== Drosophila melanogaster Protein brunelleschi (brun) ==

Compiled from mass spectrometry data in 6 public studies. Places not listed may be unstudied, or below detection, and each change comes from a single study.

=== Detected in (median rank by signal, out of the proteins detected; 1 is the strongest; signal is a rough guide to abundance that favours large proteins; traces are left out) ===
- prepupa; rank 3700 of 6900 (1 study)
- larva; rank 3100 of 5000 (1 study)
- S2R+ cells; rank 3000 of 4200 (1 study)
- head; rank 3700 of 5800 (2 studies, 3200 to 4200)

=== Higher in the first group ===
- dissected guts of adult male Drosophila melanogaster; P. entomophila infection (6 h) vs uninfected: 1.9-fold (n=5)
- dissected guts of adult male Drosophila melanogaster; P. entomophila infection (16 h) vs uninfected: 3-fold (n=5)

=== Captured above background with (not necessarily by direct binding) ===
- anti-GFP pull-downs from salivary glands of third instar Drosophila melanogaster larvae; MIM-Emerald pull-down vs yw control pull-down: 4.2-fold (n=4)